**Methylomicrobium alcaliphilum 20Z proteins: growth on methane versus methanol**

Methylomicrobium alcaliphilum 20Z is a methanotroph that normally oxidises methane to methanol with a copper-containing particulate methane monooxygenase (pMMO) before feeding it into the same downstream pathway used for methanol. Cultures grown on methane were compared with cultures grown on methanol, and whole-cell proteins were identified and counted by tandem mass spectrometry.

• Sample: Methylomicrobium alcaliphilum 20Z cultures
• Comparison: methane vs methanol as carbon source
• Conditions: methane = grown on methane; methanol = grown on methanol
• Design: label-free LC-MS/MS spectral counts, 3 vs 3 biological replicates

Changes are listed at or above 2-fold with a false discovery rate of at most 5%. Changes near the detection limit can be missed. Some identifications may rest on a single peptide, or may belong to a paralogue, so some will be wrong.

Of 2964 proteins tested, 16 were higher and 9 lower in “methane” than in “methanol”.

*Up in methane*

| id | protein | fold | q |
| --- | --- | --- | --- |
| CCE22307.1 | conserved exported protein of unknown function | 33× | 0.007 |
| WP_014148778.1 | hemerythrin | 28× | 1e-05 |
| CCE21821.1 | Selenium-binding family protein | 18× | 0.0004 |
| CCE22213.1 | particulate methane monooxygenase, A subunit | 16× | 0.0003 |
| CCE22212.1 | particulate methane monooxygenase, C subunit | 13× | 2e-05 |
| CCE25488.1 | Multicopper oxidase family protein | 13× | 0.001 |
| CCE22214.1 | particulate methane monooxygenase, B subunit | 9.1× | 2e-05 |
| CCE21809.1 | conserved exported protein of unknown function | 6.6× | 0.0004 |
| WP_014149866.1 | methanol oxidation system protein MoxJ | 4.1× | 0.007 |
| CCE24627.1 | Elongation factor Ts (EF-Ts) | 3.8× | 0.002 |
| WP_014149114.1 | cytochrome-c peroxidase | 3.7× | 2e-05 |
| CCE24173.1 | 3-enolpyruvylshikimate-5-phosphate synthetase | 2.9× | 0.01 |
| CCE24959.1 | conserved protein of unknown function | 2.8× | 0.005 |
| CCE25025.1 | 50S ribosomal protein L10 | 2.7× | 0.01 |
| CCE23908.1 | conserved protein of unknown function | 2.5× | 0.04 |

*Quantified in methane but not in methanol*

| gene or accession | protein | replicates detected |
| --- | --- | --- |
| CCE22945.1 | Succinyl-diaminopimelate desuccinylase (SDAP) | 3/3 |

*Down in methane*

| id | name | fold | q |
| --- | --- | --- | --- |
| CCE22544.1 | Formaldehyde-activating enzyme | 42× | 0.0004 |
| CCE23215.1 | TonB-dependent receptor protein | 26× | 0.009 |
| CCE23234.1 | Putative biopolymer transport ExbB protein | 14× | 0.04 |
| CCE25338.1 | putative Histidine kinase | 4.2× | 0.009 |
| CCE24903.1 | Pilus assembly protein PilO | 2.7× | 0.04 |
| CCE24227.1 | conserved protein of unknown function | 2.3× | 0.04 |
| CCE23879.1 | conserved protein of unknown function | 2.1× | 0.003 |

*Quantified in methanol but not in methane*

| gene or accession | name | replicates detected |
| --- | --- | --- |
| CCE21819.1 | protein of unknown function | 3/3 |
| WP_014148029.1 | biopolymer transporter ExbD | 3/3 |

All three pMMO subunits (A, B and C) are higher on methane, together with a hemerythrin, a selenium-binding protein and a multicopper oxidase, fitting the need for the first oxidation step and its copper and oxygen supply. On methanol, a formaldehyde-activating enzyme is much higher, as are a TonB-dependent receptor and the ExbB and ExbD transport components.